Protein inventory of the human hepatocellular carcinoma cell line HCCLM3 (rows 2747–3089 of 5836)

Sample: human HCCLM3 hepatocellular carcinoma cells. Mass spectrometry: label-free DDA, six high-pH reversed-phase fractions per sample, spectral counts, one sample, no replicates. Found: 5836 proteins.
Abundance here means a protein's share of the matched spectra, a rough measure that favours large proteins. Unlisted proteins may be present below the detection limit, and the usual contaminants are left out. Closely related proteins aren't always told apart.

rank	gene	description	abundance (ppm)
2747	PPP2R5E	Serine/threonine-protein phosphatase 2A 56 kDa regulatory subunit epsilon isoform	87
2748	NPEPL1	Probable aminopeptidase NPEPL1	87
2749	VPS50	Syndetin	87
2750	POLR3B	DNA-directed RNA polymerase III subunit RPC2	87
2751	SEC62	Translocation protein SEC62	87
2752	CD151	CD151 antigen	87
2753	LAMP2	Lysosome-associated membrane glycoprotein 2	87
2754	UQCRQ	Cytochrome b-c1 complex subunit 8	87
2755	KIF14	Kinesin-like protein KIF14	87
2756	TFIP11	Tuftelin-interacting protein 11	87
2757	IPO11	Importin-11	87
2758	TACC3	Transforming acidic coiled-coil-containing protein 3	87
2759	STUB1	E3 ubiquitin-protein ligase CHIP	87
2760	WASH2P	WAS protein family homolog 2	87
2761	ZFP91	E3 ubiquitin-protein ligase ZFP91	87
2762	QRICH1	Transcriptional regulator QRICH1	87
2763	ORC4	Origin recognition complex subunit 4	87
2764	CDC73	Parafibromin	87
2765	ARHGEF16	Rho guanine nucleotide exchange factor 16	87
2766	NUMB	Protein numb homolog	87
2767	BRAT1	Integrator complex assembly factor BRAT1	87
2768	EIF2D	Eukaryotic translation initiation factor 2D	87
2769	TBXAS1	Thromboxane-A synthase	87
2770	ZNF217	Zinc finger protein 217	87
2771	P4HA2	Prolyl 4-hydroxylase subunit alpha-2	87
2772	TMEM70	Transmembrane protein 70, mitochondrial	87
2773	LLGL1	Lethal(2) giant larvae protein homolog 1	87
2774	SNRPD1	Small nuclear ribonucleoprotein Sm D1	87
2775	SMN1	Survival motor neuron protein	87
2776	RPP30	Ribonuclease P protein subunit p30	87
2777	RAB35	Ras-related protein Rab-35	87
2778	WDR33	pre-mRNA 3' end processing protein WDR33	87
2779	FAM83H	Protein FAM83H	87
2780	TBCB	Tubulin-folding cofactor B	87
2781	PLBD2	Putative phospholipase B-like 2	87
2782	TRIP10	Cdc42-interacting protein 4	87
2783	LGALS8	Galectin-8	87
2784	LMTK2	Serine/threonine-protein kinase LMTK2	87
2785	SMYD5	Protein-lysine N-trimethyltransferase SMYD5	87
2786	STAMBP	STAM-binding protein	87
2787	SERPINE2	Glia-derived nexin	87
2788	SNX17	Sorting nexin-17	87
2789	MALT1	Mucosa-associated lymphoid tissue lymphoma translocation protein 1	87
2790	UQCRFS1	Cytochrome b-c1 complex subunit Rieske, mitochondrial	87
2791	HJURP	Holliday junction recognition protein	87
2792	LTV1	Protein LTV1 homolog	87
2793	NOL4L	Nucleolar protein 4-like	87
2794	NOC3L	Nucleolar complex protein 3 homolog	87
2795	SSH3	Protein phosphatase Slingshot homolog 3	87
2796	GOLPH3L	Golgi phosphoprotein 3-like	87
2797	CORO7	Coronin-7	87
2798	CMPK1	UMP-CMP kinase	87
2799	P4HA1	Prolyl 4-hydroxylase subunit alpha-1	87
2800	HSPA12A	Heat shock 70 kDa protein 12A	87
2801	NAV2	Neuron navigator 2	87
2802	NELFE	Negative elongation factor E	87
2803	TXNRD2	Thioredoxin reductase 2, mitochondrial	87
2804	RRM2	Ribonucleoside-diphosphate reductase subunit M2	87
2805	RPL22	Large ribosomal subunit protein eL22	87
2806	PTPRF	Receptor-type tyrosine-protein phosphatase F	87
2807	DOCK1	Dedicator of cytokinesis protein 1	87
2808	ATAD3B	ATPase family AAA domain-containing protein 3B	87
2809	TAOK1	Serine/threonine-protein kinase TAO1	87
2810	OGFOD1	Prolyl 3-hydroxylase OGFOD1	87
2811	GPAA1	GPI-anchor transamidase component GPAA1	87
2812	PNPO	Pyridoxine-5'-phosphate oxidase	87
2813	ARFGAP3	ADP-ribosylation factor GTPase-activating protein 3	87
2814	NEK7	Serine/threonine-protein kinase Nek7	87
2815	FKBP1A	Peptidyl-prolyl cis-trans isomerase FKBP1A	87
2816	PACS1	Phosphofurin acidic cluster sorting protein 1	87
2817	TBC1D9B	TBC1 domain family member 9B	87
2818	EMC7	Endoplasmic reticulum membrane protein complex subunit 7	87
2819	GBP1	Guanylate-binding protein 1	87
2820	ECE1	Endothelin-converting enzyme 1	87
2821	CCZ1	Vacuolar fusion protein CCZ1 homolog	87
2822	MAP2	Microtubule-associated protein 2	87
2823	DNAJC3	DnaJ homolog subfamily C member 3	87
2824	PPIG	Peptidyl-prolyl cis-trans isomerase G	87
2825	ANKRD28	Serine/threonine-protein phosphatase 6 regulatory ankyrin repeat subunit A	87
2826	VPS13A	Intermembrane lipid transfer protein VPS13A	87
2827	GBP2	Guanylate-binding protein 2	87
2828	CDCA3	Cell division cycle-associated protein 3	87
2829	FNTA	Protein farnesyltransferase/geranylgeranyltransferase type-1 subunit alpha	87
2830	UEVLD	Ubiquitin-conjugating enzyme E2 variant 3	87
2831	MARCKSL1	MARCKS-related protein	87
2832	GNG5	Guanine nucleotide-binding protein G(I)/G(S)/G(O) subunit gamma-5	87
2833	SLC7A5	Large neutral amino acids transporter small subunit 1	87
2834	PSMB8	Proteasome subunit beta type-8	87
2835	ADAM15	Disintegrin and metalloproteinase domain-containing protein 15	87
2836	MRPL44	Large ribosomal subunit protein mL44	81
2837	ZNF384	Zinc finger protein 384	81
2838	AFF4	AF4/FMR2 family member 4	81
2839	INTS13	Integrator complex subunit 13	81
2840	DHX37	Probable ATP-dependent RNA helicase DHX37	81
2841	FAHD1	Oxaloacetate tautomerase FAHD1, mitochondrial	81
2842	FKBP8	Peptidyl-prolyl cis-trans isomerase FKBP8	81
2843	CBX3	Chromobox protein homolog 3	81
2844	AAMP	Angio-associated migratory cell protein	81
2845	VAMP7	Vesicle-associated membrane protein 7	81
2846	LANCL1	Glutathione S-transferase LANCL1	81
2847	NOA1	Nitric oxide-associated protein 1	81
2848	CHCHD2	Coiled-coil-helix-coiled-coil-helix domain-containing protein 2	81
2849	RPF1	Ribosome production factor 1	81
2850	SLC35A2	UDP-galactose translocator	81
2851	RSF1	Remodeling and spacing factor 1	81
2852	NIPBL	Nipped-B-like protein	81
2853	TTC38	Tetratricopeptide repeat protein 38	81
2854	MAGT1	Dolichyl-diphosphooligosaccharide--protein glycosyltransferase subunit MAGT1	81
2855	ABTB3	Ankyrin repeat- and BTB/POZ domain-containing protein 3	81
2856	QTRT2	Queuine tRNA-ribosyltransferase accessory subunit 2	81
2857	SCAF1	Splicing factor, arginine/serine-rich 19	81
2858	NCSTN	Nicastrin	81
2859	PLPP1	Phospholipid phosphatase 1	81
2860	EMC8	ER membrane protein complex subunit 8	81
2861	NDUFB5	NADH dehydrogenase [ubiquinone] 1 beta subcomplex subunit 5, mitochondrial	81
2862	EIF4E2	Eukaryotic translation initiation factor 4E type 2	81
2863	MBD3	Methyl-CpG-binding domain protein 3	81
2864	FTH1	Ferritin heavy chain	81
2865	EIF1AX	Eukaryotic translation initiation factor 1A, X-chromosomal	81
2866	GNPDA2	Glucosamine-6-phosphate deaminase 2	81
2867	MAN1A1	Mannosyl-oligosaccharide 1,2-alpha-mannosidase IA	81
2868	GMDS	GDP-mannose 4,6 dehydratase	81
2869	STX8	Syntaxin-8	81
2870	HMOX1	Heme oxygenase 1	81
2871	CISD1	CDGSH iron-sulfur domain-containing protein 1	81
2872	SMNDC1	Survival of motor neuron-related-splicing factor 30	81
2873	MGAT2	Alpha-1,6-mannosyl-glycoprotein 2-beta-N-acetylglucosaminyltransferase	81
2874	OXA1L	Mitochondrial inner membrane protein OXA1L	81
2875	LCLAT1	Lysocardiolipin acyltransferase 1	81
2876	HSD17B11	Estradiol 17-beta-dehydrogenase 11	81
2877	PIGT	GPI-anchor transamidase component PIGT	81
2878	SCLY	Selenocysteine lyase	81
2879	MRPS18B	Small ribosomal subunit protein mS40	81
2880	KIF1C	Kinesin-like protein KIF1C	81
2881	KIFC1	Kinesin-like protein KIFC1	81
2882	DLGAP5	Disks large-associated protein 5	81
2883	LIN7C	Protein lin-7 homolog C	81
2884	EIF4H	Eukaryotic translation initiation factor 4H	81
2885	YTHDC1	YTH domain-containing protein 1	81
2886	UBE2M	NEDD8-conjugating enzyme Ubc12	81
2887	MESD	LRP chaperone MESD	81
2888	MAZ	Myc-associated zinc finger protein	81
2889	PTDSS1	Phosphatidylserine synthase 1	81
2890	EEF1E1	Eukaryotic translation elongation factor 1 epsilon-1	81
2891	LIMCH1	LIM and calponin homology domains-containing protein 1	81
2892	VRK1	Serine/threonine-protein kinase VRK1	81
2893	INTS4	Integrator complex subunit 4	81
2894	HEATR5A	HEAT repeat-containing protein 5A	81
2895	WDR18	WD repeat-containing protein 18	81
2896	GOSR2	Golgi SNAP receptor complex member 2	81
2897	PDHX	Pyruvate dehydrogenase protein X component, mitochondrial	81
2898	VPS26B	Vacuolar protein sorting-associated protein 26B	81
2899	RAB4A	Ras-related protein Rab-4A	81
2900	CYP20A1	Cytochrome P450 20A1	81
2901	RBM26	RNA-binding protein 26	81
2902	ABHD17B	Alpha/beta hydrolase domain-containing protein 17B	81
2903	DHCR7	7-dehydrocholesterol reductase	81
2904	METTL16	RNA N(6)-adenosine-methyltransferase METTL16	81
2905	GFUS	GDP-L-fucose synthase	81
2906	PTPN6	Tyrosine-protein phosphatase non-receptor type 6	81
2907	NR3C1	Glucocorticoid receptor	81
2908	CCNK	Cyclin-K	81
2909	MARK2	Serine/threonine-protein kinase MARK2	81
2910	KIF22	Kinesin-like protein KIF22	81
2911	RICTOR	Rapamycin-insensitive companion of mTOR	81
2912	MAP7D3	MAP7 domain-containing protein 3	81
2913	THNSL1	Threonine synthase-like 1	81
2914	XRN1	5'-3' exoribonuclease 1	81
2915	MLKL	Mixed lineage kinase domain-like protein	81
2916	ERCC4	DNA repair endonuclease XPF	81
2917	OPTN	Optineurin	81
2918	PCIF1	mRNA (2'-O-methyladenosine-N(6)-)-methyltransferase	81
2919	TBC1D23	TBC1 domain family member 23	81
2920	POLR3E	DNA-directed RNA polymerase III subunit RPC5	81
2921	UTP6	U3 small nucleolar RNA-associated protein 6 homolog	81
2922	ZC3H7B	Zinc finger CCCH domain-containing protein 7B	81
2923	DIMT1	Dimethyladenosine transferase	81
2924	BID	BH3-interacting domain death agonist	81
2925	PCBD1	Pterin-4-alpha-carbinolamine dehydratase	81
2926	PSMD9	26S proteasome non-ATPase regulatory subunit 9	81
2927	NT5E	5'-nucleotidase	81
2928	SH3GLB2	Endophilin-B2	81
2929	LPCAT2	Lysophosphatidylcholine acyltransferase 2	81
2930	PARG	Poly(ADP-ribose) glycohydrolase	81
2931	PPM1F	Protein phosphatase 1F	81
2932	DCUN1D1	DCN1-like protein 1	81
2933	EMC3	ER membrane protein complex subunit 3	81
2934	SP1	Transcription factor Sp1	81
2935	NQO2	Ribosyldihydronicotinamide dehydrogenase [quinone]	81
2936	FMO5	Flavin-containing monooxygenase 5	81
2937	RENBP	N-acylglucosamine 2-epimerase	81
2938	UBXN1	UBX domain-containing protein 1	81
2939	TRMT5	tRNA (guanine(37)-N(1))-methyltransferase	81
2940	ZC3HAV1L	Zinc finger CCCH-type antiviral protein 1-like	81
2941	TACO1	Translational activator of cytochrome c oxidase 1	81
2942	C11orf54	Ester hydrolase C11orf54	81
2943	ATG5	Autophagy protein 5	81
2944	DNAJC11	DnaJ homolog subfamily C member 11	81
2945	DNAJB12	DnaJ homolog subfamily B member 12	81
2946	RASA1	Ras GTPase-activating protein 1	81
2947	ATP6V0A2	V-type proton ATPase 116 kDa subunit a 2	81
2948	GRPEL1	GrpE protein homolog 1, mitochondrial	81
2949	LSM4	U6 snRNA-associated Sm-like protein LSm4	81
2950	MOB4	MOB-like protein phocein	81
2951	CD2BP2	CD2 antigen cytoplasmic tail-binding protein 2	81
2952	GTF2H1	General transcription factor IIH subunit 1	81
2953	PLD3	5'-3' exonuclease PLD3	81
2954	MRPL15	Large ribosomal subunit protein uL15m	81
2955	NCOA3	Nuclear receptor coactivator 3	81
2956	ACSS2	Acetyl-coenzyme A synthetase, cytoplasmic	81
2957	UPF3B	Regulator of nonsense transcripts 3B	81
2958	MSTO1	Protein misato homolog 1	81
2959	CYB5A	Cytochrome b5	81
2960	ANKRD27	Ankyrin repeat domain-containing protein 27	81
2961	CTU2	Cytoplasmic tRNA 2-thiolation protein 2	81
2962	MAP4K4	Mitogen-activated protein kinase kinase kinase kinase 4	81
2963	PABPN1	Polyadenylate-binding protein 2	81
2964	RAP2B	Ras-related protein Rap-2b	81
2965	RAB34	Ras-related protein Rab-34	81
2966	NCAPD3	Condensin-2 complex subunit D3	81
2967	FNBP4	Formin-binding protein 4	81
2968	REPS1	RalBP1-associated Eps domain-containing protein 1	81
2969	UCK2	Uridine-cytidine kinase 2	81
2970	RPL7L1	Ribosomal protein uL30-like	81
2971	MTPN	Myotrophin	81
2972	SRP19	Signal recognition particle 19 kDa protein	81
2973	TAF15	TATA-binding protein-associated factor 2N	81
2974	DBR1	Lariat debranching enzyme	81
2975	IRAK4	Interleukin-1 receptor-associated kinase 4	81
2976	OSBPL1A	Oxysterol-binding protein-related protein 1	81
2977	NSMAF	Protein FAN	81
2978	RAPH1	Ras-associated and pleckstrin homology domains-containing protein 1	81
2979	SRCAP	Helicase SRCAP	81
2980	URI1	Unconventional prefoldin RPB5 interactor 1	81
2981	IKBKB	Inhibitor of nuclear factor kappa-B kinase subunit beta	81
2982	AFG2A	ATPase family gene 2 protein homolog A	81
2983	PLXNA1	Plexin-A1	81
2984	DOCK6	Dedicator of cytokinesis protein 6	81
2985	PIN1	Peptidyl-prolyl cis-trans isomerase NIMA-interacting 1	81
2986	PPFIBP2	Liprin-beta-2	81
2987	MRPS30	Large ribosomal subunit protein mL65	81
2988	YAP1	Transcriptional coactivator YAP1	81
2989	PDCD10	Programmed cell death protein 10	81
2990	SLC35B2	Adenosine 3'-phospho 5'-phosphosulfate transporter 1	81
2991	NPC2	NPC intracellular cholesterol transporter 2	81
2992	MAN2B1	Lysosomal alpha-mannosidase	81
2993	NTPCR	Cancer-related nucleoside-triphosphatase	81
2994	RBM22	Pre-mRNA-splicing factor RBM22	81
2995	GMPPA	Mannose-1-phosphate guanylyltransferase regulatory subunit alpha	81
2996	EIPR1	EARP and GARP complex-interacting protein 1	81
2997	LRRC14	Leucine-rich repeat-containing protein 14	81
2998	TAP1	Antigen peptide transporter 1	81
2999	C4BPA	C4b-binding protein alpha chain	81
3000	SNTB2	Beta-2-syntrophin	81
3001	PDLIM7	PDZ and LIM domain protein 7	81
3002	TRMT1	tRNA (guanine(26)-N(2))-dimethyltransferase	81
3003	KDM2A	Lysine-specific demethylase 2A	81
3004	USP22	Ubiquitin carboxyl-terminal hydrolase 22	81
3005	NELFCD	Negative elongation factor C/D	81
3006	SPRYD4	SPRY domain-containing protein 4	81
3007	TBC1D10B	TBC1 domain family member 10B	81
3008	A1CF	APOBEC1 complementation factor	81
3009	AKT2	RAC-beta serine/threonine-protein kinase	81
3010	INTS5	Integrator complex subunit 5	75
3011	DCTN3	Dynactin subunit 3	75
3012	SLC6A6	Sodium- and chloride-dependent taurine transporter	75
3013	PSMB2	Proteasome subunit beta type-2	75
3014	LBR	Delta(14)-sterol reductase LBR	75
3015	THOC7	THO complex subunit 7	75
3016	C8orf33	UPF0488 protein C8orf33	75
3017	CBX8	Chromobox protein homolog 8	75
3018	COPS7A	COP9 signalosome complex subunit 7a	75
3019	RNF113A	E3 ubiquitin-protein ligase RNF113A	75
3020	ZFPL1	Zinc finger protein-like 1	75
3021	ATP6AP2	Renin receptor	75
3022	CENPV	Centromere protein V	75
3023	POM121C	Nuclear envelope pore membrane protein POM 121C	75
3024	RCOR1	REST corepressor 1	75
3025	IMPA2	Inositol monophosphatase 2	75
3026	CHTOP	Chromatin target of PRMT1 protein	75
3027	GCC1	GRIP and coiled-coil domain-containing protein 1	75
3028	CCPG1	Cell cycle progression protein 1	75
3029	BAG5	BAG family molecular chaperone regulator 5	75
3030	USP3	Ubiquitin carboxyl-terminal hydrolase 3	75
3031	TNPO2	Transportin-2	75
3032	KIF3B	Kinesin-like protein KIF3B	75
3033	CTSZ	Cathepsin Z	75
3034	PSMB6	Proteasome subunit beta type-6	75
3035	RAPGEF2	Rap guanine nucleotide exchange factor 2	75
3036	ABCB8	Mitochondrial potassium channel ATP-binding subunit	75
3037	EXOSC3	Exosome complex component RRP40	75
3038	USP36	Ubiquitin carboxyl-terminal hydrolase 36	75
3039	XPR1	Solute carrier family 53 member 1	75
3040	TCAF1	TRPM8 channel-associated factor 1	75
3041	ESAM	Endothelial cell-selective adhesion molecule	75
3042	NAA20	N-alpha-acetyltransferase 20	75
3043	CLTA	Clathrin light chain A	75
3044	ZNF207	BUB3-interacting and GLEBS motif-containing protein ZNF207	75
3045	CAPN7	Calpain-7	75
3046	ZNF148	Zinc finger protein 148	75
3047	AATF	Protein AATF	75
3048	DHTKD1	2-oxoadipate dehydrogenase complex component E1	75
3049	PRAG1	Inactive tyrosine-protein kinase PRAG1	75
3050	CBS	Cystathionine beta-synthase	75
3051	ATRN	Attractin	75
3052	BRAP	BRCA1-associated protein	75
3053	ARHGEF28	Rho guanine nucleotide exchange factor 28	75
3054	FBXL18	F-box/LRR-repeat protein 18	75
3055	PDP1	[Pyruvate dehydrogenase [acetyl-transferring]]-phosphatase 1, mitochondrial	75
3056	BAZ2A	Bromodomain adjacent to zinc finger domain protein 2A	75
3057	KIDINS220	Kinase D-interacting substrate of 220 kDa	75
3058	TSPAN6	Tetraspanin-6	75
3059	BRCC3	Lys-63-specific deubiquitinase BRCC36	75
3060	RPF2	Ribosome production factor 2 homolog	75
3061	VPS39	Vam6/Vps39-like protein	75
3062	ZMYM4	Zinc finger MYM-type protein 4	75
3063	SMURF1	E3 ubiquitin-protein ligase SMURF1	75
3064	PPCS	Phosphopantothenate--cysteine ligase	75
3065	NOC4L	Nucleolar complex protein 4 homolog	75
3066	XPO6	Exportin-6	75
3067	LARP4B	La-related protein 4B	75
3068	ATAD1	Outer mitochondrial transmembrane helix translocase	75
3069	TTC13	Tetratricopeptide repeat protein 13	75
3070	SRBD1	S1 RNA-binding domain-containing protein 1	75
3071	C2CD5	C2 domain-containing protein 5	75
3072	TTI1	TELO2-interacting protein 1 homolog	75
3073	RBM33	RNA-binding protein 33	75
3074	MPZL1	Myelin protein zero-like protein 1	75
3075	ZC2HC1A	Zinc finger C2HC domain-containing protein 1A	75
3076	DDAH2	Putative hydrolase DDAH2	75
3077	EIF1	Eukaryotic translation initiation factor 1	75
3078	VEZF1	Vascular endothelial zinc finger 1	75
3079	FRG1	Protein FRG1	75
3080	RBM27	RNA-binding protein 27	75
3081	INSR	Insulin receptor	75
3082	RILPL1	RILP-like protein 1	75
3083	KPNA1	Importin subunit alpha-5	75
3084	PATL1	Protein PAT1 homolog 1	75
3085	ERH	Enhancer of rudimentary homolog	75
3086	AIDA	Axin interactor, dorsalization-associated protein	75
3087	MADD	MAP kinase-activating death domain protein	75
3088	GNB1	Guanine nucleotide-binding protein G(I)/G(S)/G(T) subunit beta-1	75
3089	SEPTIN8	Septin-8	75